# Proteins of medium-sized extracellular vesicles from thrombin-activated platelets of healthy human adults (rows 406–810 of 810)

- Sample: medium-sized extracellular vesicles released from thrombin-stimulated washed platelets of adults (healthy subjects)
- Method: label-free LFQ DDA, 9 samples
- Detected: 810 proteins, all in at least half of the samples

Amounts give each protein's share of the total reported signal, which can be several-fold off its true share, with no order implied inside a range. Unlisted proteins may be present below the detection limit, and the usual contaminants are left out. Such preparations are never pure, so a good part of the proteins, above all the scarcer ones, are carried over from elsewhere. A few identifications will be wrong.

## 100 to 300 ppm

| symbol | protein |
| --- | --- |
| AMPD2 | AMP deaminase 2 |
| ATP8A1 | Phospholipid-transporting ATPase IA |
| CKAP5 | Cytoskeleton-associated protein 5 |
| COX5A | Cytochrome c oxidase subunit 5A, mitochondrial |
| DOK3 | Docking protein 3 |
| IDH1 | Isocitrate dehydrogenase [NADP] cytoplasmic |
| LASP1 | LIM and SH3 domain protein 1 |
| MYCT1 | Myc target protein 1 |
| NBEAL2 | Neurobeachin-like protein 2 |
| PEBP1 | Phosphatidylethanolamine-binding protein 1 |
| PRKAR2B | cAMP-dependent protein kinase type II-beta regulatory subunit |
| PSTPIP2 | Proline-serine-threonine phosphatase-interacting protein 2 |
| PTPRA | Receptor-type tyrosine-protein phosphatase alpha |
| RAB2A/RAB2B | Ras-related protein Rab-2A |
| RAB6A | Ras-related protein Rab-6A |
| S100A6 | Protein S100-A6 |
| STIM1 | Stromal interaction molecule 1 |
| SYK | Tyrosine-protein kinase SYK |
| YWHAQ | 14-3-3 protein theta |

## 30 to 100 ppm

| gene name | protein name |
| --- | --- |
| AARS1 | Alanine--tRNA ligase, cytoplasmic |
| ABCC4 | ATP-binding cassette sub-family C member 4 |
| ABHD16A | Phosphatidylserine lipase ABHD16A |
| ACADM | Medium-chain specific acyl-CoA dehydrogenase, mitochondrial |
| ACADVL | Very long-chain specific acyl-CoA dehydrogenase, mitochondrial |
| ACO1 | Cytoplasmic aconitate hydratase |
| ACO2 | Aconitate hydratase, mitochondrial |
| ACP1 | Low molecular weight phosphotyrosine protein phosphatase |
| ADCY6 | Adenylate cyclase type 6 |
| AHCY | Adenosylhomocysteinase |
| AHCYL2/AHCYL1 | Adenosylhomocysteinase 3 |
| AK1 | Adenylate kinase isoenzyme 1 |
| AK2 | Adenylate kinase 2, mitochondrial |
| AK3 | GTP:AMP phosphotransferase AK3, mitochondrial |
| ALDH16A1 | Aldehyde dehydrogenase family 16 member A1 |
| ANXA3 | Annexin A3 |
| ANXA4 | Annexin A4 |
| AP1G1 | AP-1 complex subunit gamma-1 |
| AP1M1 | AP-1 complex subunit mu-1 |
| APOC3 | Apolipoprotein C-III |
| APOE | Apolipoprotein E |
| APPL2 | DCC-interacting protein 13-beta |
| APRT | Adenine phosphoribosyltransferase |
| ARAP1 | Arf-GAP with Rho-GAP domain, ANK repeat and PH domain-containing protein 1 |
| ARF4 | ADP-ribosylation factor 4 |
| ARF6 | ADP-ribosylation factor 6 |
| ARHGAP6 | Rho GTPase-activating protein 6 |
| ARL8B | ADP-ribosylation factor-like protein 8B |
| ASAP1 | Arf-GAP with SH3 domain, ANK repeat and PH domain-containing protein 1 |
| ASAP2 | Arf-GAP with SH3 domain, ANK repeat and PH domain-containing protein 2 |
| ATIC | Bifunctional purine biosynthesis protein ATIC |
| ATP1B3 | Sodium/potassium-transporting ATPase subunit beta-3 |
| ATP5F1D | ATP synthase F(1) complex subunit delta, mitochondrial |
| ATP5MF-PTCD1 | ATP synthase F(0) complex subunit f, mitochondrial |
| ATP5MG | ATP synthase F(0) complex subunit g, mitochondrial |
| ATP5PB | ATP synthase peripheral stalk subunit b, mitochondrial |
| ATP5PD | ATP synthase peripheral stalk subunit d, mitochondrial |
| ATP6V1B2 | V-type proton ATPase subunit B, brain isoform |
| BID | BH3-interacting domain death agonist |
| BLMH | Bleomycin hydrolase |
| CAB39 | Calcium-binding protein 39 |
| CALHM5 | Calcium homeostasis modulator protein 5 |
| CALU | Calumenin |
| CAMK1 | Calcium/calmodulin-dependent protein kinase type 1 |
| CBR1 | Carbonyl reductase [NADPH] 1 |
| CD109 | CD109 antigen |
| CD40LG | CD40 ligand |
| CD55 | Complement decay-accelerating factor |
| CD59 | CD59 glycoprotein |
| CDC37 | Hsp90 co-chaperone Cdc37 |
| CDS2 | Phosphatidate cytidylyltransferase 2 |
| CHMP6 | Charged multivesicular body protein 6 |
| CLDN5 | Claudin-5 |
| CLTA | Clathrin light chain A |
| CMIP | C-Maf-inducing protein |
| CMTM6 | CKLF-like MARVEL transmembrane domain-containing protein 6 |
| CNP | 2',3'-cyclic-nucleotide 3'-phosphodiesterase |
| COPB1 | Coatomer subunit beta |
| COX5B | Cytochrome c oxidase subunit 5B, mitochondrial |
| CPNE1 | Copine-1 |
| CPNE3 | Copine-3 |
| CPT1A | Carnitine O-palmitoyltransferase 1, liver isoform |
| CTDSPL | CTD small phosphatase-like protein |
| CTSA | Lysosomal protective protein |
| CTSD | Cathepsin D |
| CYB5R1 | NADH-cytochrome b5 reductase 1 |
| CYC1 | Cytochrome c1, heme protein, mitochondrial |
| CYCS | Cytochrome c |
| CYRIB | CYFIP-related Rac1 interactor B |
| DARS1 | Aspartate--tRNA ligase, cytoplasmic |
| DDOST | Dolichyl-diphosphooligosaccharide--protein glycosyltransferase 48 kDa subunit |
| DDT/DDTL | D-dopachrome decarboxylase |
| DECR1 | 2,4-dienoyl-CoA reductase [(3E)-enoyl-CoA-producing], mitochondrial |
| DHRS7 | Dehydrogenase/reductase SDR family member 7 |
| DLD | Dihydrolipoyl dehydrogenase, mitochondrial |
| DLST | Dihydrolipoyllysine-residue succinyltransferase component of 2-oxoglutarate dehydrogenase complex, mitochondrial |
| DNAJB11 | DnaJ homolog subfamily B member 11 |
| DNM1 | Dynamin-1 |
| DOK2 | Docking protein 2 |
| ECH1 | Delta(3,5)-Delta(2,4)-dienoyl-CoA isomerase, mitochondrial |
| EEF1B2 | Elongation factor 1-beta |
| EEF1D | Elongation factor 1-delta |
| ELOB | Elongin-B |
| ENO2 | Gamma-enolase |
| ERAP1 | Endoplasmic reticulum aminopeptidase 1 |
| ERP29 | Endoplasmic reticulum resident protein 29 |
| ERP44 | Endoplasmic reticulum resident protein 44 |
| ESD | S-formylglutathione hydrolase |
| ESYT1 | Extended synaptotagmin-1 |
| ETFA | Electron transfer flavoprotein subunit alpha, mitochondrial |
| F2RL3 | Proteinase-activated receptor 4 |
| FAH | Fumarylacetoacetase |
| FAM162A | Protein FAM162A |
| FASN | Fatty acid synthase |
| FCGR2A/FCGR2C | Low affinity immunoglobulin gamma Fc region receptor II-a |
| FDPS | Farnesyl pyrophosphate synthase |
| FH | Fumarate hydratase, mitochondrial |
| FKBP1A | Peptidyl-prolyl cis-trans isomerase FKBP1A |
| FLII | Protein flightless-1 homolog |
| FN3K | Fructosamine-3-kinase |
| FYN | Tyrosine-protein kinase Fyn |
| GATD3 | Glutamine amidotransferase-like class 1 domain-containing protein 3, mitochondrial |
| GCLM | Glutamate--cysteine ligase regulatory subunit |
| GET3 | ATPase GET3 |
| GLO1 | Lactoylglutathione lyase |
| GLUD1/GLUD2 | Glutamate dehydrogenase 1, mitochondrial |
| GMPR | GMP reductase 1 |
| GNAS | Guanine nucleotide-binding protein G(s) subunit alpha isoforms short |
| GOT2 | Aspartate aminotransferase, mitochondrial |
| GP6 | Platelet glycoprotein VI |
| GRAP2 | GRB2-related adapter protein 2 |
| GRHPR | Glyoxylate reductase/hydroxypyruvate reductase |
| GSPT1/GSPT2 | Eukaryotic peptide chain release factor GTP-binding subunit ERF3A |
| GSS | Glutathione synthetase |
| GSTK1 | Glutathione S-transferase kappa 1 |
| GTPBP2 | GTP-binding protein 2 |
| HADHB | Trifunctional enzyme subunit beta, mitochondrial |
| HLA-C | HLA class I histocompatibility antigen, C alpha chain |
| HNRNPK | Heterogeneous nuclear ribonucleoprotein K |
| HPCAL1 | Hippocalcin-like protein 1 |
| HPRT1 | Hypoxanthine-guanine phosphoribosyltransferase |
| HSD17B10 | 3-hydroxyacyl-CoA dehydrogenase type-2 |
| HSD17B12 | Very-long-chain 3-oxoacyl-CoA reductase |
| HSPA4 | Heat shock 70 kDa protein 4 |
| HYOU1 | Hypoxia up-regulated protein 1 |
| IGHA1 | Immunoglobulin heavy constant alpha 1 |
| IGHG2 | Immunoglobulin heavy constant gamma 2 |
| IGKC | Immunoglobulin kappa constant |
| IGLC3/IGLC2/IGLC1/… | Immunoglobulin lambda constant 3 |
| IMMT | MICOS complex subunit MIC60 |
| INPP5A | Inositol polyphosphate-5-phosphatase A |
| ISOC1 | Isochorismatase domain-containing protein 1 |
| IST1 | IST1 homolog |
| ITGA5 | Integrin alpha-5 |
| JAM3 | Junctional adhesion molecule C |
| LAMP1 | Lysosome-associated membrane glycoprotein 1 |
| LAMTOR1 | Ragulator complex protein LAMTOR1 |
| LAP3 | Cytosol aminopeptidase |
| LGALS1 | Galectin-1 |
| LHFPL2 | LHFPL tetraspan subfamily member 2 protein |
| LMAN2 | Vesicular integral-membrane protein VIP36 |
| LRRC32 | Transforming growth factor beta activator LRRC32 |
| M6PR | Cation-dependent mannose-6-phosphate receptor |
| MAPK1 | Mitogen-activated protein kinase 1 |
| MAPK14 | Mitogen-activated protein kinase 14 |
| MCU | Calcium uniporter protein, mitochondrial |
| MINDY1 | Ubiquitin carboxyl-terminal hydrolase MINDY-1 |
| MLEC | Malectin |
| MOB1B/MOB1A | MOB kinase activator 1B |
| MTHFD1 | C-1-tetrahydrofolate synthase, cytoplasmic |
| MTMR12 | Myotubularin-related protein 12 |
| MYO1C | Unconventional myosin-Ic |
| NAP1L4 | Nucleosome assembly protein 1-like 4 |
| NAPG | Gamma-soluble NSF attachment protein |
| NCK2 | Cytoplasmic protein NCK2 |
| NCKIPSD | NCK-interacting protein with SH3 domain |
| NHERF1 | Na(+)/H(+) exchange regulatory cofactor NHE-RF1 |
| NID1 | Nidogen-1 |
| NIPSNAP3A | Protein NipSnap homolog 3A |
| NSF | Vesicle-fusing ATPase |
| NUTF2 | Nuclear transport factor 2 |
| OLA1 | Obg-like ATPase 1 |
| OTUB1 | Ubiquitin thioesterase OTUB1 |
| PA2G4 | Proliferation-associated protein 2G4 |
| PABPC1/PABPC3/PABPC1L | Polyadenylate-binding protein 1 |
| PACSIN2 | Protein kinase C and casein kinase substrate in neurons protein 2 |
| PAICS | Bifunctional phosphoribosylaminoimidazole carboxylase/phosphoribosylaminoimidazole succinocarboxamide synthetase |
| PANX1 | Pannexin-1 |
| PCBP2/PCBP3 | Poly(rC)-binding protein 2 |
| PCMT1 | Protein-L-isoaspartate(D-aspartate) O-methyltransferase |
| PDCD6 | Programmed cell death protein 6 |
| PDIA5 | Protein disulfide-isomerase A5 |
| PDLIM5 | PDZ and LIM domain protein 5 |
| PEAR1 | Platelet endothelial aggregation receptor 1 |
| PFKL | ATP-dependent 6-phosphofructokinase, liver type |
| PGM2 | Phosphopentomutase |
| PGRMC1 | Membrane-associated progesterone receptor component 1 |
| PHB2 | Prohibitin-2 |
| PIP4P2 | Type 2 phosphatidylinositol 4,5-bisphosphate 4-phosphatase |
| PLEC | Plectin |
| PLEKHO2 | Pleckstrin homology domain-containing family O member 2 |
| PLXNA4 | Plexin-A4 |
| PLXNB2 | Plexin-B2 |
| PPM1A | Protein phosphatase 1A |
| PPP2CA/PPP2CB | Serine/threonine-protein phosphatase 2A catalytic subunit alpha isoform |
| PPP3CA/PPP3CB | Protein phosphatase 3 catalytic subunit alpha |
| PRDX4 | Peroxiredoxin-4 |
| PRKCSH | Glucosidase 2 subunit beta |
| PRUNE1 | Exopolyphosphatase PRUNE1 |
| PSMA1 | Proteasome subunit alpha type-1 |
| PSMA3 | Proteasome subunit alpha type-3 |
| PSMA4 | Proteasome subunit alpha type-4 |
| PSMA5 | Proteasome subunit alpha type-5 |
| PSMA6 | Proteasome subunit alpha type-6 |
| PSMA7 | Proteasome subunit alpha type-7 |
| PSMD11 | 26S proteasome non-ATPase regulatory subunit 11 |
| PSME1 | Proteasome activator complex subunit 1 |
| PTGES3 | Prostaglandin E synthase 3 |
| PTP4A2 | Protein tyrosine phosphatase type IVA 2 |
| PTPA | Serine/threonine-protein phosphatase 2A activator |
| PTPN12 | Tyrosine-protein phosphatase non-receptor type 12 |
| PTPRC | Receptor-type tyrosine-protein phosphatase C |
| RAB13 | Ras-related protein Rab-13 |
| RAB18 | Ras-related protein Rab-18 |
| RAB21 | Ras-related protein Rab-21 |
| RAB32 | Ras-related protein Rab-32 |
| RAB37 | Ras-related protein Rab-37 |
| RAB8B | Ras-related protein Rab-8B |
| RALA | Ras-related protein Ral-A |
| RAN | GTP-binding nuclear protein Ran |
| RAP1GAP2 | Rap1 GTPase-activating protein 2 |
| RAP1GDS1 | Rap1 GTPase-GDP dissociation stimulator 1 |
| RGS10 | Regulator of G-protein signaling 10 |
| RGS18 | Regulator of G-protein signaling 18 |
| RHEB | GTP-binding protein Rheb |
| RHOC | Rho-related GTP-binding protein RhoC |
| RHOF | Rho-related GTP-binding protein RhoF |
| RHOG | Rho-related GTP-binding protein RhoG |
| RNH1 | Ribonuclease inhibitor |
| RP2 | Protein XRP2 |
| RRAS | Ras-related protein R-Ras |
| SARS1 | Serine--tRNA ligase, cytoplasmic |
| SCAMP2 | Secretory carrier-associated membrane protein 2 |
| SEPTIN11 | Septin-11 |
| SEPTIN5 | Septin-5 |
| SERPINA1 | Alpha-1-antitrypsin |
| SERPINB9 | Serpin B9 |
| SERPINE1 | Plasminogen activator inhibitor 1 |
| SH3BGRL2 | SH3 domain-binding glutamic acid-rich-like protein 2 |
| SHMT2 | Serine hydroxymethyltransferase, mitochondrial |
| SLC16A3 | Monocarboxylate transporter 4 |
| SLC43A3 | Equilibrative nucleobase transporter 1 |
| SLC44A2 | Choline transporter-like protein 2 |
| SLC9A9 | Sodium/hydrogen exchanger 9 |
| SND1 | Staphylococcal nuclease domain-containing protein 1 |
| SNTB1 | Beta-1-syntrophin |
| SPN | Leukosialin |
| SPTBN1 | Spectrin beta chain, non-erythrocytic 1 |
| SRI | Sorcin |
| STAT3 | Signal transducer and activator of transcription 3 |
| STAT5B/STAT5A | Signal transducer and activator of transcription 5B |
| STEAP3 | Metalloreductase STEAP3 |
| STK4 | Serine/threonine-protein kinase 4 |
| STX4 | Syntaxin-4 |
| STX7 | Syntaxin-7 |
| STXBP3 | Syntaxin-binding protein 3 |
| STXBP5 | Syntaxin-binding protein 5 |
| SULT1A1/SULT1A2 | Sulfotransferase 1A1 |
| SULT1A4/SULT1A3 | Sulfotransferase 1A4 |
| SUSD1 | Sushi domain-containing protein 1 |
| TAOK3 | Serine/threonine-protein kinase TAO3 |
| TARS1 | Threonine--tRNA ligase 1, cytoplasmic |
| TBCA | Tubulin-specific chaperone A |
| TC2N | Tandem C2 domains nuclear protein |
| TESC | Calcineurin B homologous protein 3 |
| TF | Serotransferrin |
| TGFB1I1 | Transforming growth factor beta-1-induced transcript 1 protein |
| TIMP1 | Metalloproteinase inhibitor 1 |
| TIMP3 | Metalloproteinase inhibitor 3 |
| TLN2 | Talin-2 |
| TM9SF2 | Transmembrane 9 superfamily member 2 |
| TMBIM1 | Protein lifeguard 3 |
| TMED10 | Transmembrane emp24 domain-containing protein 10 |
| TMED7 | Transmembrane emp24 domain-containing protein 7 |
| TMEM109 | Voltage-gated monoatomic cation channel TMEM109 |
| TMEM30A | Cell cycle control protein 50A |
| TMEM63A | Mechanosensitive cation channel TMEM63A |
| TMOD3 | Tropomodulin-3 |
| TMX1 | Thioredoxin-related transmembrane protein 1 |
| TNIK | TRAF2 and NCK-interacting protein kinase |
| TOR4A | Torsin-4A |
| TPD52L2 | Tumor protein D54 |
| TPP2 | Tripeptidyl-peptidase 2 |
| TPT1 | Translationally-controlled tumor protein |
| TRPC6 | Short transient receptor potential channel 6 |
| TSPAN33 | Tetraspanin-33 |
| TUBA1C | Tubulin alpha-1C chain |
| TUFM | Elongation factor Tu, mitochondrial |
| TXNL1 | Thioredoxin-like protein 1 |
| UBE2L3/UBE2L5 | Ubiquitin-conjugating enzyme E2 L3 |
| UBE2O | (E3-independent) E2 ubiquitin-conjugating enzyme |
| UBE2V1/UBE2V2 | Ubiquitin-conjugating enzyme E2 variant 1 |
| UGGT1 | UDP-glucose:glycoprotein glucosyltransferase 1 |
| UNC45A | Protein unc-45 homolog A |
| UQCRC1 | Cytochrome b-c1 complex subunit 1, mitochondrial |
| UQCRC2 | Cytochrome b-c1 complex subunit 2, mitochondrial |
| UROD | Uroporphyrinogen decarboxylase |
| USP14 | Ubiquitin carboxyl-terminal hydrolase 14 |
| USP5 | Ubiquitin carboxyl-terminal hydrolase 5 |
| VAMP3 | Vesicle-associated membrane protein 3 |
| VAMP7 | Vesicle-associated membrane protein 7 |
| VAMP8 | Vesicle-associated membrane protein 8 |
| VAPA | Vesicle-associated membrane protein-associated protein A |
| VPS35 | Vacuolar protein sorting-associated protein 35 |
| WAS | Actin nucleation-promoting factor WAS |
| WDR44 | WD repeat-containing protein 44 |
| WIPF1 | WAS/WASL-interacting protein family member 1 |
| XPNPEP1 | Xaa-Pro aminopeptidase 1 |
| YARS1 | Tyrosine--tRNA ligase, cytoplasmic |
| YES1 | Tyrosine-protein kinase Yes |

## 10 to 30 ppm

| gene | protein name |
| --- | --- |
| ABHD14B | Putative protein-lysine deacylase ABHD14B |
| ACOX1 | Peroxisomal acyl-coenzyme A oxidase 1 |
| ADD1 | Alpha-adducin |
| ADD3 | Gamma-adducin |
| APLP2 | Amyloid beta precursor like protein 2 |
| APOA2 | Apolipoprotein A-II |
| APOD | Apolipoprotein D |
| ARCN1 | Coatomer subunit delta |
| ATL3 | Atlastin-3 |
| ATP6V0A1 | V-type proton ATPase 116 kDa subunit a 1 |
| BGN | Biglycan |
| BLVRA | Biliverdin reductase A |
| CASP3 | Caspase-3 |
| CASS4 | Cas scaffolding protein family member 4 |
| CCNY | Cyclin-Y |
| CCS | Copper chaperone for superoxide dismutase |
| CD69 | Early activation antigen CD69 |
| CHP1 | Calcineurin B homologous protein 1 |
| CLINT1 | Clathrin interactor 1 |
| CMPK1 | UMP-CMP kinase |
| COPS2 | COP9 signalosome complex subunit 2 |
| CTSC | Dipeptidyl peptidase 1 |
| DDB1 | DNA damage-binding protein 1 |
| DENND3 | DENN domain-containing protein 3 |
| DPP3 | Dipeptidyl peptidase 3 |
| DTD1 | D-aminoacyl-tRNA deacylase 1 |
| EHD4 | EH domain-containing protein 4 |
| ELOC | Elongin-C |
| EML2 | Echinoderm microtubule-associated protein-like 2 |
| EPS15 | Epidermal growth factor receptor substrate 15 |
| EPS15L1 | Epidermal growth factor receptor substrate 15-like 1 |
| ETFB | Electron transfer flavoprotein subunit beta |
| FLNC | Filamin-C |
| GNAI3 | Guanine nucleotide-binding protein G(i) subunit alpha-3 |
| GNB5 | G protein subunit beta 5 |
| IMPA1 | Inositol monophosphatase 1 |
| LAMTOR2 | Ragulator complex protein LAMTOR2 |
| LAT | Linker for activation of T-cells family member 1 |
| LRRC47 | Leucine-rich repeat-containing protein 47 |
| LYPLA1 | Acyl-protein thioesterase 1 |
| MANF | Mesencephalic astrocyte-derived neurotrophic factor |
| MCEMP1 | Mast cell-expressed membrane protein 1 |
| MCTS1 | Malignant T-cell-amplified sequence 1 |
| NECTIN2 | Nectin-2 |
| NLRX1 | NLR family member X1 |
| NRAS | GTPase NRas |
| NRBP1 | Nuclear receptor-binding protein |
| NRGN | Neurogranin |
| PACS1 | Phosphofurin acidic cluster sorting protein 1 |
| PDHB | Pyruvate dehydrogenase E1 component subunit beta, mitochondrial |
| PGLS | 6-phosphogluconolactonase |
| PLCG2 | 1-phosphatidylinositol 4,5-bisphosphate phosphodiesterase gamma-2 |
| PPP1R7 | Protein phosphatase 1 regulatory subunit 7 |
| PRDX2 | Peroxiredoxin-2 |
| PRKCA | Protein kinase C alpha type |
| PRKCQ | Protein kinase C theta type |
| PRNP | Major prion protein |
| PSMB9 | Proteasome subunit beta type-9 |
| RAB4A | Ras-related protein Rab-4A |
| RAD23B | UV excision repair protein RAD23 homolog B |
| REEP5 | Receptor expression-enhancing protein 5 |
| RENBP | N-acylglucosamine 2-epimerase |
| RGS6/RGS7 | Regulator of G-protein signaling 6 |
| RTN2 | Reticulon-2 |
| SCYL2 | SCY1-like protein 2 |
| SLC25A11 | Mitochondrial 2-oxoglutarate/malate carrier protein |
| SLC6A6 | Sodium- and chloride-dependent taurine transporter |
| SLC9A1 | Sodium/hydrogen exchanger 1 |
| SLFN14 | Protein SLFN14 |
| SMIM1 | Small integral membrane protein 1 |
| SNX2/SNX1 | Sorting nexin-2 |
| SSR4 | Translocon-associated protein subunit delta |
| STK38 | Serine/threonine-protein kinase 38 |
| STRAP | Serine-threonine kinase receptor-associated protein |
| TAGLN3 | Transgelin-3 |
| TKFC | Triokinase/FMN cyclase |
| TMEM40 | Transmembrane protein 40 |
| TPM1 |  |
| TSPAN15 | Tetraspanin-15 |
| TTYH3 | Protein tweety homolog 3 |
| TXNDC5 | Thioredoxin domain-containing protein 5 |
| VPS4B | Vacuolar protein sorting-associated protein 4B |

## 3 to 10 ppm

| symbol | name |
| --- | --- |
| DNAJA2 | DnaJ homolog subfamily A member 2 |
| OXCT1 | Succinyl-CoA:3-ketoacid coenzyme A transferase 1, mitochondrial |
| PTGIR | Prostacyclin receptor |
| TBCB | Tubulin-folding cofactor B |